Palythine

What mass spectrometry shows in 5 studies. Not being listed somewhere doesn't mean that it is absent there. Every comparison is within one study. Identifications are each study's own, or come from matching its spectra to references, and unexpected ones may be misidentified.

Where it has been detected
* beach seawater (microbial community)	1 study
* coastal seawater (microbial community)	1 study
* seawater (microbial community)	1 study

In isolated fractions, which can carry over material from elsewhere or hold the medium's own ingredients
* seawater, PPL-extractable dissolved organic matter (microbial community)	1 study
* coastal seawater, dissolved organic matter (microbial community)	1 study